Oryza sativa Os04g0643100, OSJNBa0033G05.3 protein

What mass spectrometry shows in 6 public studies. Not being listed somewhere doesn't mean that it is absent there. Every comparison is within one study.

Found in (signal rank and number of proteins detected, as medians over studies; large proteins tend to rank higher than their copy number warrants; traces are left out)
leaf — no. 870 of 7700 (4 studies, 700 to 6400)
shoot (Oryza sativa with Rhizoctonia solani) — no. 900 of 4300 (1 study)
shoot — no. 900 of 4300 (1 study)
seedling — no. 1000 of 4200 (1 study)
seed — no. 1500 of 6000 (1 study)

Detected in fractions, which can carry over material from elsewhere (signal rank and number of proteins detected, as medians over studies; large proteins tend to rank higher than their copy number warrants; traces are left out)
shoot, extracellular vesicles — no. 420 of 3900 (1 study)
shoot, extracellular vesicles (Oryza sativa with Rhizoctonia solani) — no. 430 of 3300 (1 study)

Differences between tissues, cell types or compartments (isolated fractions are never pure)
seed vs leaf, in Oryza sativa: 2.3x lower (n=3)